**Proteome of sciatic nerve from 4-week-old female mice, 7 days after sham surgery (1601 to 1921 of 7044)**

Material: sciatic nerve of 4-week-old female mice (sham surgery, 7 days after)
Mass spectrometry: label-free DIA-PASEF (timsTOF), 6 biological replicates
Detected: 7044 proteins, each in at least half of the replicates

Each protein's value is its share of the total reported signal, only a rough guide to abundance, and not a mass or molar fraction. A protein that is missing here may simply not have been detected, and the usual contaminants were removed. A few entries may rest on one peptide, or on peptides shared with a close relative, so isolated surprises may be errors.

Hk3, Hexokinase-3 [Q3TRM8]; 90 ppm
Nsun2, RNA cytosine C(5)-methyltransferase NSUN2 [Q1HFZ0]; 90 ppm
Chl1, Neural cell adhesion molecule L1-like protein [P70232]; 90 ppm
Crkl, Crk-like protein [P47941]; 90 ppm
Atxn2l, Ataxin-2-like protein [Q7TQH0]; 90 ppm
Eif3e, Eukaryotic translation initiation factor 3 subunit E [P60229]; 90 ppm
Apmap, Adipocyte plasma membrane-associated protein [Q9D7N9]; 90 ppm
Cse1l, Exportin-2 [Q9ERK4]; 90 ppm
Myh4, Myosin-4 [Q5SX39]; 90 ppm
Synj1, Synaptojanin-1 [Q8CHC4]; 90 ppm
Eif3b, Eukaryotic translation initiation factor 3 subunit B [Q8JZQ9]; 89 ppm
Matr3, Matrin-3 [Q8K310]; 89 ppm
Lpp, Lipoma-preferred partner homolog [Q8BFW7]; 89 ppm
Prps1, Ribose-phosphate pyrophosphokinase 1 [Q9D7G0]; 89 ppm
Uba2, SUMO-activating enzyme subunit 2 [Q9Z1F9]; 89 ppm
Lox, Protein-lysine 6-oxidase [P28301]; 89 ppm
Gltp, Glycolipid transfer protein [Q9JL62]; 89 ppm
Cox6b1, Cytochrome c oxidase subunit 6B1 [P56391]; 89 ppm
Hgs, Hepatocyte growth factor-regulated tyrosine kinase substrate [Q99LI8]; 89 ppm
Aifm1, Apoptosis-inducing factor 1, mitochondrial [Q9Z0X1]; 89 ppm
Mcpt1/Mcpt4, Mast cell protease 1 [P11034]; 89 ppm
Dnajc5, DnaJ homolog subfamily C member 5 [P60904]; 89 ppm
Tpp2, Tripeptidyl-peptidase 2 [Q64514]; 89 ppm
Fmnl2, Formin-like protein 2 [A2APV2]; 89 ppm
Chordc1, Cysteine and histidine-rich domain-containing protein 1 [Q9D1P4]; 89 ppm
Mettl14, N(6)-adenosine-methyltransferase non-catalytic subunit METTL14 [Q3UIK4]; 89 ppm, found in 5 of 6
Bzw2; 89 ppm
Gjb1, Gap junction beta-1 protein [P28230]; 88 ppm
Arl1, ADP-ribosylation factor-like protein 1 [P61211]; 88 ppm
Dnaja1, DnaJ homolog subfamily A member 1 [P63037]; 88 ppm
Gabarapl2, Gamma-aminobutyric acid receptor-associated protein-like 2 [P60521]; 88 ppm
Rpl36a, Large ribosomal subunit protein eL42 [P83882]; 88 ppm
Fau, Ubiquitin-like FUBI-ribosomal protein eS30 fusion protein [P62862]; 88 ppm
Ppt1, Palmitoyl-protein thioesterase 1 [O88531]; 88 ppm
C1qa, Complement C1q subcomponent subunit A [P98086]; 88 ppm
Glg1, Golgi apparatus protein 1 [Q61543]; 88 ppm
Plcb3, 1-phosphatidylinositol 4,5-bisphosphate phosphodiesterase beta-3 [P51432]; 88 ppm
Cd59a, CD59A glycoprotein [O55186]; 88 ppm
Eps15, Epidermal growth factor receptor substrate 15 [P42567]; 88 ppm
Rock2, Rho-associated protein kinase 2 [P70336]; 88 ppm
Rhob, Rho-related GTP-binding protein RhoB [P62746]; 88 ppm
Cmpk2, UMP-CMP kinase 2, mitochondrial [Q3U5Q7]; 88 ppm
Cep170, Centrosomal protein of 170 kDa [Q6A065]; 88 ppm
Ndufb1, NADH dehydrogenase [ubiquinone] 1 beta subcomplex subunit 1 [P0DN34]; 88 ppm
Gnpda2, Glucosamine-6-phosphate deaminase 2 [Q9CRC9]; 87 ppm
Snrpg, Small nuclear ribonucleoprotein G [P62309]; 87 ppm
Opa1, Dynamin-like GTPase OPA1, mitochondrial [P58281]; 87 ppm
Prpsap1/Prpsap2, Phosphoribosyl pyrophosphate synthase-associated protein 1 [Q9D0M1]; 87 ppm
Pelo, Protein pelota homolog [Q80X73]; 87 ppm
Sypl1, Synaptophysin-like protein 1 [O09117]; 87 ppm
Alad, Delta-aminolevulinic acid dehydratase [P10518]; 87 ppm
Lman2, Vesicular integral-membrane protein VIP36 [Q9DBH5]; 87 ppm
Tom1l2, TOM1-like protein 2 [Q5SRX1]; 87 ppm
Stam, Signal transducing adapter molecule 1 [P70297]; 87 ppm
Dnm2, Dynamin-2 [P39054]; 87 ppm
Poldip3, Polymerase delta-interacting protein 3 [Q8BG81]; 87 ppm
Uqcr10, Cytochrome b-c1 complex subunit 9 [Q8R1I1]; 87 ppm
Ado, 2-aminoethanethiol dioxygenase [Q6PDY2]; 87 ppm
Dnm3, Dynamin-3 [Q8BZ98]; 87 ppm
Txndc17, Thioredoxin domain-containing protein 17 [Q9CQM5]; 87 ppm
Vamp8, Vesicle-associated membrane protein 8 [O70404]; 87 ppm
Bcat1, Branched-chain-amino-acid aminotransferase, cytosolic [P24288]; 87 ppm
Cyb5r1, NADH-cytochrome b5 reductase 1 [Q9DB73]; 87 ppm
Git1, ARF GTPase-activating protein GIT1 [Q68FF6]; 87 ppm
Ddb1, DNA damage-binding protein 1 [Q3U1J4]; 87 ppm
Clec3b, Tetranectin [P43025]; 87 ppm
Ctsa, Lysosomal protective protein [P16675]; 86 ppm
Sfxn1, Sideroflexin-1 [Q99JR1]; 86 ppm
C1qb, Complement C1q subcomponent subunit B [P14106]; 86 ppm
Atp5mpl; 86 ppm
Arap1, Arf-GAP with Rho-GAP domain, ANK repeat and PH domain-containing protein 1 [Q4LDD4]; 86 ppm
Cryzl1, Quinone oxidoreductase-like protein 1 [Q921W4]; 86 ppm
Gstm7, Glutathione S-transferase Mu 7 [Q80W21]; 86 ppm
Cul5, Cullin-5 [Q9D5V5]; 86 ppm
Dnajc8, DnaJ homolog subfamily C member 8 [Q6NZB0]; 86 ppm
Itih4, Inter alpha-trypsin inhibitor, heavy chain 4 [A6X935]; 86 ppm
Msmo1, Methylsterol monooxygenase 1 [Q9CRA4]; 86 ppm
Idh3g, Isocitrate dehydrogenase [NAD] subunit gamma 1, mitochondrial [P70404]; 86 ppm
Hmgcs2, Hydroxymethylglutaryl-CoA synthase, mitochondrial [P54869]; 86 ppm
Nit2, Omega-amidase NIT2 [Q9JHW2]; 85 ppm
Myo1d, Unconventional myosin-Id [Q5SYD0]; 85 ppm
Gpd2, Glycerol-3-phosphate dehydrogenase, mitochondrial [Q64521]; 85 ppm
Gpc1, Glypican-1 [Q9QZF2]; 85 ppm
Srsf6, Serine/arginine-rich splicing factor 6 [Q3TWW8]; 85 ppm
Gbp2, Guanylate-binding protein 2 [Q9Z0E6]; 85 ppm
Rps29, Small ribosomal subunit protein uS14 [P62274]; 85 ppm, found in 5 of 6
Mtdh, Protein LYRIC [Q80WJ7]; 85 ppm
Palmd, Palmdelphin [Q9JHU2]; 85 ppm
Lss, Lanosterol synthase [Q8BLN5]; 85 ppm
Tpd52l2, Tumor protein D54 [Q9CYZ2]; 85 ppm
Clec10a, C-type lectin domain family 10 member A [P49300]; 85 ppm
Wdfy3, WD repeat and FYVE domain-containing protein 3 [Q6VNB8]; 85 ppm
Ckmt2, Creatine kinase S-type, mitochondrial [Q6P8J7]; 85 ppm, found in 5 of 6
Cntn1, Contactin-1 [P12960]; 85 ppm
Ostc, Oligosaccharyltransferase complex subunit OSTC [Q78XF5]; 84 ppm
Ptgfrn, Prostaglandin F2 receptor negative regulator [Q9WV91]; 84 ppm
Igsf8, Immunoglobulin superfamily member 8 [Q8R366]; 84 ppm
Ndufa2, NADH dehydrogenase [ubiquinone] 1 alpha subcomplex subunit 2 [Q9CQ75]; 84 ppm
Prpf19, Pre-mRNA-processing factor 19 [Q99KP6]; 84 ppm
Psmd14, 26S proteasome non-ATPase regulatory subunit 14 [O35593]; 84 ppm
Pdlim7, PDZ and LIM domain protein 7 [Q3TJD7]; 84 ppm
Ube2k, Ubiquitin-conjugating enzyme E2 K [P61087]; 84 ppm
Filip1, Filamin-A-interacting protein 1 [Q9CS72]; 84 ppm
Ppm1f, Protein phosphatase 1F [Q8CGA0]; 84 ppm
Arfip1, Arfaptin-1 [G5E8V9]; 84 ppm
Denr, Density-regulated protein [Q9CQJ6]; 84 ppm
Hmgn2, Non-histone chromosomal protein HMG-17 [P09602]; 84 ppm
Dhcr7, 7-dehydrocholesterol reductase [O88455]; 84 ppm
Hnrnph2, Heterogeneous nuclear ribonucleoprotein H2 [P70333]; 84 ppm
Cops8, COP9 signalosome complex subunit 8 [Q8VBV7]; 83 ppm
Ldah, Lipid droplet-associated hydrolase [Q8BVA5]; 83 ppm
Ndufb6, NADH dehydrogenase [ubiquinone] 1 beta subcomplex subunit 6 [Q3UIU2]; 83 ppm
Tmod3, Tropomodulin-3 [Q9JHJ0]; 83 ppm
Serhl, Serine hydrolase-like protein [Q9EPB5]; 83 ppm
Atg3, Ubiquitin-like-conjugating enzyme ATG3 [Q9CPX6]; 83 ppm
Dynlrb1, Dynein light chain roadblock-type 1 [P62627]; 83 ppm
Nme3, Nucleoside diphosphate kinase 3 [Q9WV85]; 83 ppm
Chmp2a, Charged multivesicular body protein 2a [Q9DB34]; 83 ppm
Ndufs6, NADH dehydrogenase [ubiquinone] iron-sulfur protein 6, mitochondrial [P52503]; 83 ppm
Agk, Acylglycerol kinase, mitochondrial [Q9ESW4]; 83 ppm
Mpdz, Multiple PDZ domain protein [Q8VBX6]; 83 ppm
Actl6a, Actin-like protein 6A [Q9Z2N8]; 83 ppm
Rpl38, Large ribosomal subunit protein eL38 [Q9JJI8]; 82 ppm
Eif3d, Eukaryotic translation initiation factor 3 subunit D [O70194]; 82 ppm
Sigmar1, Sigma non-opioid intracellular receptor 1 [O55242]; 82 ppm
Ppa2, Inorganic pyrophosphatase 2, mitochondrial [Q91VM9]; 82 ppm
Dynll2, Dynein light chain 2, cytoplasmic [Q9D0M5]; 82 ppm, found in 5 of 6
L1cam, Neural cell adhesion molecule L1 [P11627]; 82 ppm
Wasf2, Actin-binding protein WASF2 [Q8BH43]; 82 ppm
Acot10/Acot9, Acyl-coenzyme A thioesterase 10, mitochondrial [Q32MW3]; 82 ppm
Gpld1, Phosphatidylinositol-glycan-specific phospholipase D [O70362]; 82 ppm
Oxsr1, Serine/threonine-protein kinase OSR1 [Q6P9R2]; 82 ppm
Tmx1, Thioredoxin-related transmembrane protein 1 [Q8VBT0]; 82 ppm
Lin7c, Protein lin-7 homolog C [O88952]; 82 ppm
Pycr1/Pycr2, Pyrroline-5-carboxylate reductase 1, mitochondrial [Q922W5]; 82 ppm
Ppm1a, Protein phosphatase 1A [P49443]; 82 ppm
Mvk, Mevalonate kinase [Q9R008]; 82 ppm
C1qc, Complement C1q subcomponent subunit C [Q02105]; 82 ppm
Serinc5, Serine incorporator 5 [Q8BHJ6]; 82 ppm
Gsk3b, Glycogen synthase kinase-3 beta [Q9WV60]; 81 ppm
Nol3, Nucleolar protein 3 [Q9D1X0]; 81 ppm
Lonp1, Lon protease homolog, mitochondrial [Q8CGK3]; 81 ppm
Naxd, ATP-dependent (S)-NAD(P)H-hydrate dehydratase [Q9CZ42]; 81 ppm
Rtkn, Rhotekin [Q8C6B2]; 81 ppm
Serpina3n, Serine protease inhibitor A3N [Q91WP6]; 81 ppm
Pip5k1c, Phosphatidylinositol 4-phosphate 5-kinase type-1 gamma [O70161]; 81 ppm
Pld3, 5'-3' exonuclease PLD3 [O35405]; 81 ppm
Clptm1, Putative lipid scramblase CLPTM1 [Q8VBZ3]; 81 ppm
Gps1, COP9 signalosome complex subunit 1 [Q99LD4]; 81 ppm
Mat2a, S-adenosylmethionine synthase isoform type-2 [Q3THS6]; 81 ppm
Sf3b3, Splicing factor 3B subunit 3 [Q921M3]; 81 ppm
Csde1, Cold shock domain-containing protein E1 [Q91W50]; 81 ppm
Cttnbp2nl, CTTNBP2 N-terminal-like protein [Q99LJ0]; 81 ppm
Psme1, Proteasome activator complex subunit 1 [P97371]; 80 ppm
Coasy, Bifunctional coenzyme A synthase [Q9DBL7]; 80 ppm
Rcc1, Regulator of chromosome condensation [Q8VE37]; 80 ppm
Serpind1, Heparin cofactor 2 [P49182]; 80 ppm
Gas7, Growth arrest-specific protein 7 [Q60780]; 80 ppm
Gab1, GRB2-associated-binding protein 1 [Q9QYY0]; 80 ppm
Fntb, Protein farnesyltransferase subunit beta [Q8K2I1]; 80 ppm
Ergic1, Endoplasmic reticulum-Golgi intermediate compartment protein 1 [Q9DC16]; 80 ppm
Necap1, Adaptin ear-binding coat-associated protein 1 [Q9CR95]; 80 ppm
Tom1, Target of Myb1 membrane trafficking protein [O88746]; 80 ppm
Acadsb, Short/branched chain specific acyl-CoA dehydrogenase, mitochondrial [Q9DBL1]; 80 ppm
Tcea1, Transcription elongation factor A protein 1 [P10711]; 79 ppm
Vamp1, Vesicle-associated membrane protein 1 [Q62442]; 79 ppm
Tbcd, Tubulin-specific chaperone D [Q8BYA0]; 79 ppm
Dek, Protein DEK [Q7TNV0]; 79 ppm
Frmd8, FERM domain-containing protein 8 [Q3UFK8]; 79 ppm
Cdk5, Cyclin-dependent kinase 5 [P49615]; 79 ppm
Uap1l1, UDP-N-acetylhexosamine pyrophosphorylase-like protein 1 [Q3TW96]; 79 ppm
Gmps, GMP synthase [glutamine-hydrolyzing] [Q3THK7]; 79 ppm
Selenoi, Ethanolaminephosphotransferase 1 [Q80TA1]; 79 ppm
Actr10, Actin-related protein 10 [Q9QZB7]; 79 ppm
Tmed3, Transmembrane emp24 domain-containing protein 3 [Q78IS1]; 79 ppm
Ubl3, Ubiquitin-like protein 3 [Q9Z2M6]; 79 ppm
Stk24, Serine/threonine-protein kinase 24 [Q99KH8]; 79 ppm
Faf2, FAS-associated factor 2 [Q3TDN2]; 79 ppm
Col6a6, Collagen alpha-6(VI) chain [Q8C6K9]; 79 ppm
Cd63, CD63 antigen [P41731]; 78 ppm
Sqor, Sulfide:quinone oxidoreductase, mitochondrial [Q9R112]; 78 ppm
Bles03, UPF0696 protein C11orf68 homolog [Q8VD62]; 78 ppm
Selenof, Selenoprotein F [Q9ERR7]; 78 ppm
Mpp1, 55 kDa erythrocyte membrane protein [P70290]; 78 ppm
Prkra, Interferon-inducible double-stranded RNA-dependent protein kinase activator A [Q9WTX2]; 78 ppm
Mia3, Transport and Golgi organization protein 1 homolog [Q8BI84]; 78 ppm
Slc7a5, Large neutral amino acids transporter small subunit 1 [Q9Z127]; 78 ppm
Plxna1, Plexin-A1 [P70206]; 78 ppm
Csk, Tyrosine-protein kinase CSK [P41241]; 78 ppm
Eci2/Eci3, Enoyl-CoA delta isomerase 2 [Q9WUR2]; 77 ppm
Dcps, m7GpppX diphosphatase [Q9DAR7]; 77 ppm
Ifi204/Ifi205a, Interferon-activable protein 204 [P0DOV2]; 77 ppm
Pygl/Pygm, Glycogen phosphorylase, liver form [Q9ET01]; 77 ppm
Bax, Apoptosis regulator BAX [Q07813]; 77 ppm
Marcksl1, MARCKS-related protein [P28667]; 77 ppm
Ube2i, SUMO-conjugating enzyme UBC9 [P63280]; 77 ppm
Tjp1, Tight junction protein 1 [P39447]; 77 ppm
Ap3d1, AP-3 complex subunit delta-1 [O54774]; 77 ppm
Bag5, BAG family molecular chaperone regulator 5 [Q8CI32]; 77 ppm
Nt5c3b, 7-methylguanosine phosphate-specific 5'-nucleotidase [Q3UFY7]; 77 ppm
Ndufc2, NADH dehydrogenase [ubiquinone] 1 subunit C2 [Q9CQ54]; 77 ppm
Cd68, Macrosialin [P31996]; 77 ppm
Rab8a, Ras-related protein Rab-8A [P55258]; 77 ppm
Cacna2d1, Voltage-dependent calcium channel subunit alpha-2/delta-1 [O08532]; 77 ppm
Ipo7, Importin-7 [Q9EPL8]; 77 ppm
Gsr, Glutathione reductase, mitochondrial [P47791]; 77 ppm
Shmt2, Serine hydroxymethyltransferase, mitochondrial [Q9CZN7]; 77 ppm
Csrp2, Cysteine and glycine-rich protein 2 [P97314]; 76 ppm
Smc1a, Structural maintenance of chromosomes protein 1A [Q9CU62]; 76 ppm
Chdh, Choline dehydrogenase, mitochondrial [Q8BJ64]; 76 ppm
Cpsf7, Cleavage and polyadenylation specificity factor subunit 7 [Q8BTV2]; 76 ppm
Caprin1, Caprin-1 [Q60865]; 76 ppm
Mpp2/Pals2, MAGUK p55 subfamily member 2 [Q9WV34]; 76 ppm
Mpdu1, Mannose-P-dolichol utilization defect 1 protein [Q9R0Q9]; 76 ppm
Snrpa1, U2 small nuclear ribonucleoprotein A' [P57784]; 76 ppm
Rap2b, Ras-related protein Rap-2b [P61226]; 76 ppm
Stt3b, Dolichyl-diphosphooligosaccharide--protein glycosyltransferase subunit STT3B [Q3TDQ1]; 76 ppm
Thop1, Thimet oligopeptidase [Q8C1A5]; 76 ppm
Ap1g1, AP-1 complex subunit gamma-1 [P22892]; 76 ppm
Nudt5, ADP-sugar pyrophosphatase [Q9JKX6]; 76 ppm
Aebp1, Adipocyte enhancer-binding protein 1 [Q640N1]; 76 ppm
Pin1, Peptidyl-prolyl cis-trans isomerase NIMA-interacting 1 [Q9QUR7]; 76 ppm
H2bc21/H2bc26/H2bu2, Histone H2B type 2-E [Q64524]; 76 ppm
Czib, CXXC motif containing zinc binding protein [Q8BHG2]; 76 ppm
Csnk2b, Casein kinase II subunit beta [P67871]; 76 ppm
Khsrp, Far upstream element-binding protein 2 [Q3U0V1]; 76 ppm
Dmtn, Dematin [Q9WV69]; 75 ppm
Pcyt1a/Pcyt1b, Choline-phosphate cytidylyltransferase A [P49586]; 75 ppm
Aldh5a1, Succinate-semialdehyde dehydrogenase, mitochondrial [Q8BWF0]; 75 ppm
Yes1, Tyrosine-protein kinase Yes [Q04736]; 75 ppm
Ndufaf2, NADH dehydrogenase [ubiquinone] 1 alpha subcomplex assembly factor 2 [Q59J78]; 75 ppm
Otud6b, Deubiquitinase OTUD6B [Q8K2H2]; 75 ppm
Kank4, KN motif and ankyrin repeat domain-containing protein 4 [Q6P9J5]; 75 ppm
Pon1, Serum paraoxonase/arylesterase 1 [P52430]; 75 ppm
Clasp2, CLIP-associating protein 2 [Q8BRT1]; 75 ppm
Agps, Alkyldihydroxyacetonephosphate synthase, peroxisomal [Q8C0I1]; 75 ppm
Supt16h, FACT complex subunit SPT16 [Q920B9]; 75 ppm
Dpep1, Dipeptidase 1 [P31428]; 75 ppm
Lmnb2, Lamin-B2 [P21619]; 75 ppm
Prmt5, Protein arginine N-methyltransferase 5 [Q8CIG8]; 75 ppm
Rcc2, Protein RCC2 [Q8BK67]; 75 ppm
Entpd1, Ectonucleoside triphosphate diphosphohydrolase 1 [P55772]; 75 ppm
Nfasc, Neurofascin [Q810U3]; 74 ppm
Dctn4, Dynactin subunit 4 [Q8CBY8]; 74 ppm
Capn5, Calpain-5 [O08688]; 74 ppm
Lgals9, Galectin-9 [O08573]; 74 ppm
Snrpd1, Small nuclear ribonucleoprotein Sm D1 [P62315]; 74 ppm
Kif2a, Kinesin-like protein KIF2A [P28740]; 74 ppm
Ppme1, Protein phosphatase methylesterase 1 [Q8BVQ5]; 74 ppm
Raly, RNA-binding protein Raly [Q64012]; 74 ppm
Stat1, Signal transducer and activator of transcription 1 [P42225]; 74 ppm
Cfi, Complement factor I [Q61129]; 74 ppm
Lgi3, Leucine-rich repeat LGI family member 3 [Q8K406]; 74 ppm
Smoc2, SPARC-related modular calcium-binding protein 2 [Q8CD91]; 74 ppm
Pls1/Pls3, Plastin-1 [Q3V0K9]; 74 ppm
Tmed5, Transmembrane emp24 domain-containing protein 5 [Q9CXE7]; 74 ppm
Efemp1, EGF-containing fibulin-like extracellular matrix protein 1 [Q8BPB5]; 74 ppm
Ace, Angiotensin-converting enzyme [P09470]; 74 ppm
Chmp1b1/Chmp1b2, Charged multivesicular body protein 1B1 [Q99LU0]; 73 ppm
Fech, Ferrochelatase, mitochondrial [P22315]; 73 ppm
Myo18a, Unconventional myosin-XVIIIa [Q9JMH9]; 73 ppm
Prkar2a, cAMP-dependent protein kinase type II-alpha regulatory subunit [P12367]; 73 ppm
Mtnd4, NADH-ubiquinone oxidoreductase chain 4 [P03911]; 73 ppm
Il1rap, Interleukin-1 receptor accessory protein [Q61730]; 73 ppm
Banf1, Barrier-to-autointegration factor [O54962]; 73 ppm
Dbt, Lipoamide acyltransferase component of branched-chain alpha-keto acid dehydrogenase complex, mitochondrial [P53395]; 73 ppm
Prpf8, Pre-mRNA-processing-splicing factor 8 [Q99PV0]; 73 ppm
Actr1b, Beta-centractin [Q8R5C5]; 73 ppm
Lpar1, Lysophosphatidic acid receptor 1 [P61793]; 73 ppm
Mpst, 3-mercaptopyruvate sulfurtransferase [Q99J99]; 73 ppm
Ptgr1, Prostaglandin reductase 1 [Q91YR9]; 73 ppm
Ptgis, Prostacyclin synthase [O35074]; 73 ppm
Oxr1, Oxidation resistance protein 1 [Q4KMM3]; 72 ppm
Timm50, Mitochondrial import inner membrane translocase subunit TIM50 [Q9D880]; 72 ppm
Atl1, Atlastin-1 [Q8BH66]; 72 ppm
Acot9, Acyl-coenzyme A thioesterase 9, mitochondrial [Q9R0X4]; 72 ppm
Reep6, Receptor expression-enhancing protein 6 [Q9JM62]; 72 ppm
Ncdn, Neurochondrin [Q9Z0E0]; 72 ppm
Tspan15, Tetraspanin-15 [F7BWT7]; 72 ppm
Map4k4, Mitogen-activated protein kinase kinase kinase kinase 4 [P97820]; 72 ppm
Arrb1, Beta-arrestin-1 [Q8BWG8]; 72 ppm
Tor1aip2; 72 ppm
Tmem65, Transmembrane protein 65 [Q4VAE3]; 72 ppm
Gfus, GDP-L-fucose synthase [P23591]; 72 ppm
Scpep1, Retinoid-inducible serine carboxypeptidase [Q920A5]; 72 ppm
Cul4b, Cullin-4B [A2A432]; 72 ppm
Arpc1a, Actin-related protein 2/3 complex subunit 1A [Q9R0Q6]; 72 ppm
U2af2, Splicing factor U2AF 65 kDa subunit [P26369]; 71 ppm
Pmm2, Phosphomannomutase 2 [Q9Z2M7]; 71 ppm
Nudcd1, NudC domain-containing protein 1 [Q6PIP5]; 71 ppm
Dnajc3, DnaJ homolog subfamily C member 3 [Q91YW3]; 71 ppm
Mecp2, Methyl-CpG-binding protein 2 [Q9Z2D6]; 71 ppm
F11r, Junctional adhesion molecule A [O88792]; 71 ppm
Ppp5c, Serine/threonine-protein phosphatase 5 [Q60676]; 71 ppm
Cpt1a, Carnitine O-palmitoyltransferase 1, liver isoform [P97742]; 71 ppm
Gaa, Lysosomal alpha-glucosidase [P70699]; 71 ppm
Chm, Rab proteins geranylgeranyltransferase component A 1 [Q9QXG2]; 71 ppm
Ndufa5, NADH dehydrogenase [ubiquinone] 1 alpha subcomplex subunit 5 [Q9CPP6]; 71 ppm
Pld4, 5'-3' exonuclease PLD4 [Q8BG07]; 71 ppm
Cdc42ep4, Cdc42 effector protein 4 [Q9JM96]; 71 ppm
Dctn3, Dynactin subunit 3 [Q9Z0Y1]; 71 ppm
Sh3gl2, Endophilin-A1 [Q62420]; 71 ppm
Psmd7, 26S proteasome non-ATPase regulatory subunit 7 [P26516]; 71 ppm
Ide, Insulin-degrading enzyme [Q9JHR7]; 71 ppm
Gstk1, Glutathione S-transferase kappa 1 [Q9DCM2]; 71 ppm
Ehbp1, EH domain-binding protein 1 [Q69ZW3]; 71 ppm
Ppp3cb, Serine/threonine-protein phosphatase 2B catalytic subunit beta isoform [P48453]; 71 ppm
Pdhx, Pyruvate dehydrogenase protein X component, mitochondrial [Q8BKZ9]; 71 ppm
Ttc38, Tetratricopeptide repeat protein 38 [A3KMP2]; 70 ppm
Fah, Fumarylacetoacetase [P35505]; 70 ppm
Kifap3, Kinesin-associated protein 3 [P70188]; 70 ppm
Lypla1, Acyl-protein thioesterase 1 [P97823]; 70 ppm
Aldh3a1/Aldh3a2, Aldehyde dehydrogenase, dimeric NADP-preferring [P47739]; 70 ppm
Sh3glb1, Endophilin-B1 [Q9JK48]; 70 ppm
Ube2z, Ubiquitin-conjugating enzyme E2 Z [Q3UE37]; 70 ppm
Nceh1, Neutral cholesterol ester hydrolase 1 [Q8BLF1]; 70 ppm
Ilf2, Interleukin enhancer-binding factor 2 [Q9CXY6]; 70 ppm
Ndufa7, NADH dehydrogenase [ubiquinone] 1 alpha subcomplex subunit 7 [Q9Z1P6]; 70 ppm
Plcd1, 1-phosphatidylinositol 4,5-bisphosphate phosphodiesterase delta-1 [Q8R3B1]; 70 ppm
Arhgap39, Rho GTPase-activating protein 39 [P59281]; 70 ppm
Klkb1, Plasma kallikrein [P26262]; 70 ppm